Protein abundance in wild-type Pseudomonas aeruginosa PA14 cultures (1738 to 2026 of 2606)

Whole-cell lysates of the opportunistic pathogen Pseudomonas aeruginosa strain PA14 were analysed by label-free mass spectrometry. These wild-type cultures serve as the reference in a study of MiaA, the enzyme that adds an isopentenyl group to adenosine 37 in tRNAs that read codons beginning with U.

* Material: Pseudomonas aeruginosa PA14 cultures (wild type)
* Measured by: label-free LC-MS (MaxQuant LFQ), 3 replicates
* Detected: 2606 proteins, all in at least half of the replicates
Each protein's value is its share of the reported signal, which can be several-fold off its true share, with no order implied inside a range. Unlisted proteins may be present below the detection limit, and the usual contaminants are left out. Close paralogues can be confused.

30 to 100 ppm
* aceK – Isocitrate dehydrogenase kinase/phosphatase
* apeB – Probable M18 family aminopeptidase 2
* aroK – Shikimate kinase
* bioF – 8-amino-7-oxononanoate synthase
* cobT – Nicotinate-nucleotide--dimethylbenzimidazole phosphoribosyltransferase
* dgcP – Diguanylate cyclase DgcP
* engB – Probable GTP-binding protein EngB
* fbp – Fructose-1,6-bisphosphatase class 1
* flgI – Flagellar P-ring protein
* glpE – Thiosulfate sulfurtransferase GlpE
* gpsA – Glycerol-3-phosphate dehydrogenase [NAD(P)+]
* mutM – Formamidopyrimidine-DNA glycosylase
* nadD – Probable nicotinate-nucleotide adenylyltransferase
* nudC – NAD-capped RNA hydrolase NudC
* PA14_00160 – Putative tetratricopeptide repeat domain
* PA14_00410 – Putative dioxygenase
* PA14_00640
* PA14_00990 – ImpA N-terminal domain-containing protein
* PA14_01390 – Putative Sco1/SenC family protein
* PA14_01400
* PA14_01510 – Putative plasmid stabilisation system protein
* PA14_01960 – Putative RND efflux membrane fusion protein
* PA14_02270 – Putative chemotaxis transducer
* PA14_02450 – NAD(P) transhydrogenase subunit alpha part 1
* PA14_02840
* PA14_03270 – ATP synthase
* PA14_03380 – Uncharacterized protein
* PA14_03490 – Putative decarboxylase
* PA14_04070 – DUF523 domain-containing protein
* PA14_04160 – Putatitve transcriptional regulator
* PA14_04520 – DUF2868 domain-containing protein
* PA14_04780 – Putative oxidoreductase, GMC family
* PA14_04820 – Putative transcriptional regulator, TetR family
* PA14_04860
* PA14_05070
* PA14_05440 – Uncharacterized protein
* PA14_05580 – Nucleotide-diphospho-sugar transferase
* PA14_05660 – Putative transciptional regulator
* PA14_06010 – DUF2780 domain-containing protein
* PA14_06540
* PA14_06670
* PA14_06810
* PA14_06830
* PA14_06980 – Putative dehydrogenase
* PA14_07110 – Putative transcriptional regulator, ArsR family
* PA14_07810 – DUF3530 family protein
* PA14_08640 – SPOR domain-containing protein
* PA14_09260
* PA14_09500
* PA14_09610 – Metallo-beta-lactamase domain-containing protein
* PA14_09760 – Putative transcriptional regulator, GntR family
* PA14_10480 – Putative transcriptional regulator
* PA14_10500
* PA14_10770 – Sensory/regulatory protein RpfC
* PA14_11350 – Methyltransferase
* PA14_11400
* PA14_11770
* PA14_11860
* PA14_12080
* PA14_12450 – Possible acyl-CoA dehydrogenase
* PA14_12670 – Possible nuclease or phosphatase
* PA14_12760 – DEAD-box ATP-dependent RNA helicase RhpA
* PA14_12780 – Probable two-component response regulator
* PA14_12840 – Possible acetyltransferase, GNAT family
* PA14_12890 – Possible phosphatase/hydrolase
* PA14_13130 – DUF1302 domain-containing protein
* PA14_13250
* PA14_13560 – Putative fusaric acid resistance protein
* PA14_13720 – Zinc-binding protein
* PA14_14270 – Putative hydrolase, isochorismatase family
* PA14_14460
* PA14_15670
* PA14_16340 – Multidrug ABC transporter ATPase
* PA14_16480
* PA14_16580 – Flavohemoglobin expression-modulating QEGLA motif protein
* PA14_16590 – TIGR00266 family protein
* PA14_16800 – Putative efflux transmembrane protein
* PA14_17140
* PA14_17990
* PA14_19205 – Nudix hydrolase domain-containing protein
* PA14_19350 – Putative peptidase or cellulase
* PA14_19360 – Putative acetyltransferase, GNAT family
* PA14_20570
* PA14_20810
* PA14_21340
* PA14_22000
* PA14_22310 – Uncharacterized protein
* PA14_22440
* PA14_22450
* PA14_22480 – 3-phosphoglycerate kinase
* PA14_22680
* PA14_23590 – Putative transcriptional regulator
* PA14_23630 – Putative thioesterase
* PA14_23980
* PA14_23990
* PA14_24010
* PA14_24380 – DUF7939 domain-containing protein
* PA14_24430
* PA14_24600 – Putative carboxypeptidase
* PA14_24760
* PA14_24990 – Lysozyme inhibitor LprI-like N-terminal domain-containing protein
* PA14_25450
* PA14_25500
* PA14_25540
* PA14_25730
* PA14_26510
* PA14_26530
* PA14_26570 – Putative transcriptional regulator
* PA14_26590 – Putative transcriptional regulator, GntR family
* PA14_27470 – Putative zinc carboxypeptidase
* PA14_27520
* PA14_27580 – Putative glutathione S-transferase
* PA14_27590 – Uncharacterized protein
* PA14_27755
* PA14_28600 – DUF3509 domain-containing protein
* PA14_28630 – Putative hydrolase
* PA14_28770 – Shedu protein SduA C-terminal domain-containing protein
* PA14_29160 – VWA domain-containing protein
* PA14_29460
* PA14_29640
* PA14_29690 – Patatin-like phospholipase family protein
* PA14_30070 – Putative secretion system protein
* PA14_30360 – Putative anthranilate phosphoribosyltransferase
* PA14_30650
* PA14_30980 – Secreted protein
* PA14_30990 – Transmembrane anchor protein
* PA14_31840 – Putative protease
* PA14_31870 – Putative RND efflux membrane fusion protein
* PA14_32400
* PA14_33010
* PA14_33610 – Probable non-ribosomal peptide synthetase
* PA14_34050 – Type VI secretion system contractile sheath large subunit
* PA14_34250 – Putative glycerophosphoryl diester phosphodiesterase
* PA14_34830 – Putative regulatory protein
* PA14_34850 – Putative tRNA synthase
* PA14_35440
* PA14_35460 – Putative sodium/alanine symporter
* PA14_35720 – Ribbon-helix-helix protein CopG domain-containing protein
* PA14_35840 – Uncharacterized protein PA14_35840
* PA14_35880 – Probable aldehyde dehydrogenase
* PA14_36710
* PA14_36810
* PA14_37080 – Putative transcriptional regulator
* PA14_38380
* PA14_38700
* PA14_39790 – Uncharacterized protein
* PA14_40080 – Uncharacterized protein
* PA14_40490
* PA14_41140 – Inner membrane ABC transporter permease protein YejB
* PA14_41900
* PA14_41980 – Lipoprotein
* PA14_42790
* PA14_43150 – Transmembrane protein
* PA14_43600 – Putative thioesterase
* PA14_44690 – Putative transcriptional regulator, GntR family
* PA14_45540
* PA14_45560
* PA14_45630
* PA14_45790
* PA14_45810
* PA14_46250 – Putative SAM-dependent methyltransferase
* PA14_46520 – Lipoprotein
* PA14_46540 – phospholipase D
* PA14_46920
* PA14_46990 – Putative two-component response regulator
* PA14_47190
* PA14_47240 – Putative transcriptional regulator
* PA14_47420 – Metal/formaldehyde-sensitive transcriptional repressor
* PA14_47540
* PA14_47610 – Putative transcriptional regulator
* PA14_47820 – Putative transcriptional regulator
* PA14_48060
* PA14_48100
* PA14_48400 – Uncharacterized protein
* PA14_48780 – Putative O-methyltransferase
* PA14_48810 – protein acetyllysine N-acetyltransferase
* PA14_49160
* PA14_49170
* PA14_49340
* PA14_49630 – Probable transcriptional regulator
* PA14_49650
* PA14_49660 – SCP domain-containing protein
* PA14_49690 – Probable oxidoreductase
* PA14_49740 – Uncharacterized protein
* PA14_49920 – Uncharacterized protein
* PA14_50130
* PA14_50180
* PA14_50320 – phosphoserine phosphatase
* PA14_50340
* PA14_50860 – Collagen-like protein
* PA14_50890 – Class I SAM-dependent methyltransferase
* PA14_50940 – Water stress and hypersensitive response domain-containing protein
* PA14_51010 – RES domain-containing protein
* PA14_51205 – HTH-type transcriptional repressor AllR
* PA14_51280 – Glycine cleavage system transcriptional repressor
* PA14_51310
* PA14_51320 – Putative beta-barrel assembly-enhancing protease
* PA14_51340
* PA14_52010 – DnaA regulatory inactivator Hda
* PA14_52050
* PA14_52080 – Thioredoxin-like fold domain-containing protein
* PA14_52530 – Probable transcriptional regulator
* PA14_52640 – Topoisomerase II
* PA14_52780
* PA14_53160 – DSBA-like thioredoxin domain-containing protein
* PA14_53400 – Probable oxidoreductase
* PA14_53590 – Uncharacterized protein
* PA14_54340 – DUF4845 domain-containing protein
* PA14_55750 – Putative chemotaxis transducer
* PA14_56670 – Transcriptional regulator HTH-type FeoC domain-containing protein
* PA14_56680 – Ferrous iron transport protein B
* PA14_56990 – Chromosome partitioning protein ParB
* PA14_57060 – Peptide chain release factor RF-3
* PA14_57300
* PA14_57830 – STAS domain-containing protein
* PA14_57880 – Intermembrane phospholipid transport system ATP-binding protein MlaF
* PA14_58080 – Putative carbon-nitrogen hydrolase
* PA14_58670
* PA14_59220 – Pyocin S5
* PA14_59610 – Uncharacterized protein
* PA14_60380
* PA14_60580 – DUF4105 domain-containing protein
* PA14_60650 – 3'-phosphate/5'-hydroxy nucleic acid ligase
* PA14_61150 – Putative oxidoreductase
* PA14_61410 – PhnB-like domain-containing protein
* PA14_61600 – Renalase
* PA14_61890 – Protein TonB
* PA14_62190 – Tetratricopeptide repeat protein
* PA14_62570
* PA14_62630
* PA14_62660 – DUF2845 domain-containing protein
* PA14_63050
* PA14_63340 – Putative lipoprotein
* PA14_63830 – Putative N-hydroxyarylamine O-acetyltransferase
* PA14_64170 – Zinc finger/thioredoxin putative domain-containing protein
* PA14_64230
* PA14_64920 – Putative methyl-accepting chemotaxis protein
* PA14_65160 – Putative membrane protein
* PA14_65370
* PA14_65380 – tRNA threonylcarbamoyladenosine biosynthesis protein TsaE
* PA14_65390
* PA14_65690
* PA14_66200
* PA14_66250
* PA14_66400
* PA14_66480 – Putative ATPase nvolved in chromosome partitioning
* PA14_66670
* PA14_66980
* PA14_67010 – Putative methyl-accepting chemotaxis transducer
* PA14_67450
* PA14_67520 – DUF3999 domain-containing protein
* PA14_67850 – Putative ABC-type amino acid transport protein, periplasmic component
* PA14_68260 – Probable c4-dicarboxylate-binding protein
* PA14_68390 – Putative hydrolase
* PA14_68670 – Putative carboxypeptidase
* PA14_68980
* PA14_69030 – Cell division protein ZapA
* PA14_69070
* PA14_69110 – Putative oxidoreductase, zinc-binding
* PA14_69300 – Putative iron permease protein
* PA14_69320 – Putative integral membrane transport protein
* PA14_69560
* PA14_70160
* PA14_70360 – DUF4124 domain-containing protein
* PA14_70680
* PA14_70930 – Putative long-chain acyl-CoA thioester hydrolase
* PA14_71670 – Putative membrane protein
* PA14_71690 – Putative acetyltransferase, GNAT family
* PA14_71890
* PA14_72030 – Class I SAM-dependent methyltransferase
* PA14_72220 – Amino acid abc transporter substrate-binding paat family protein
* PA14_72400 – N-acetylmuramoyl-L-alanine amidase
* PA14_72430 – Putative hydrolase
* PA14_72550
* PA14_72600 – Putative lipoprotein
* pdxB – Erythronate-4-phosphate dehydrogenase
* queF – NADPH-dependent 7-cyano-7-deazaguanine reductase
* recF – DNA replication and repair protein RecF
* rimM – Ribosome maturation factor RimM
* rnhA – Ribonuclease H
* rnhB – Ribonuclease HII
* ruvC – Crossover junction endodeoxyribonuclease RuvC
* selU – tRNA 2-selenouridine synthase
* thiI – tRNA sulfurtransferase
* tpbB – Diguanylate cyclase TpbB
* tpm – Thiopurine S-methyltransferase
* trpF – N-(5'-phosphoribosyl)anthranilate isomerase
* ubiA – 4-hydroxybenzoate octaprenyltransferase
* ung – Uracil-DNA glycosylase